# Splicing factor 3B subunit 5 (Sf3b5) in Rattus norvegicus

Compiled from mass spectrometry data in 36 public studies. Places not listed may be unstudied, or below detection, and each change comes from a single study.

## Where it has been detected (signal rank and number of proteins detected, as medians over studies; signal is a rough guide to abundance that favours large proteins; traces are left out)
thymus [rank 760 of 3800 (1 study)]
testis [rank 1400 of 5600 (1 study)]
ovary [rank 1000 of 2400 (1 study)]
glomerulus [rank 1600 of 6200 (1 study)]
kidney tubules [rank 2000 of 5900 (1 study)]
lung [rank 2300 of 7600 (2 studies, 2300 to 2400)]
bone marrow mesenchymal stromal cells [rank 2400 of 7300 (1 study)]
cardiomyocytes [rank 2100 of 4700 (2 studies, 1400 to 2700)]
RCS cells [rank 1800 of 3400 (1 study)]
kidney [rank 2600 of 6500 (2 studies, 2200 to 2900)]
heart left ventricle [rank 1900 of 3300 (1 study)]
cortical neurons [rank 2300 of 4700 (1 study)]
prostate [rank 2200 of 3900 (1 study)]
heart [rank 2400 of 4400 (3 studies, 1300 to 4200)]
brain [rank 2800 of 6100 (2 studies, 2400 to 3200)]
atrial cardiomyocytes [rank 2400 of 4400 (1 study)]
neurointermediate lobe of pituitary [rank 3200 of 7400 (2 studies, 3100 to 3300)]
PC12 cells [rank 2300 of 3700 (2 studies, 2000 to 2600)]
hippocampus [rank 3100 of 6400 (4 studies, 1800 to 5100)]
astrocytes [rank 2400 of 3700 (1 study)]
spermatocytes [rank 2800 of 4300 (1 study)]
spermatids [rank 2800 of 4200 (1 study)]
liver [rank 2700 of 3900 (2 studies, 2500 to 2800)]
INS-1E cells [rank 4300 of 10000 (1 study)]
cerebellum molecular layer [rank 3200 of 5100 (1 study)]
right atrium [rank 3500 of 5700 (1 study)]
INS-1 cells [rank 3500 of 5000 (1 study)]
left ventricle [rank 3700 of 5400 (1 study)]

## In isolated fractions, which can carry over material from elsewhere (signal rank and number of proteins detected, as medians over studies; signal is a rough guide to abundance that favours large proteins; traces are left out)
liver, microsomes [rank 930 of 5400 (1 study)]
INS-1E cells, nucleus [rank 1900 of 9300 (1 study)]

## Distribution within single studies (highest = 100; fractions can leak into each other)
testis 100, kidney 56, lung 45, skeletal muscle 36
fractions of INS-1E cells: nucleus 100, membranes 31, whole 26, cytoplasm 7

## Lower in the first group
membrane-enriched fraction of rat L6 myoblast cell line differentiated into myotubes | 7-day myotubes vs undifferentiated myoblasts | 1.3x (n=3)

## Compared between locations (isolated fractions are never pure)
Rattus norvegicus INS-1E cells | cytoplasm vs total lysate | 4.5x lower (n=3)
Rattus norvegicus INS-1E cells | nucleus vs total lysate | 3.6x higher (n=3)
Rattus norvegicus | testis vs kidney | 1.9x higher (n=4)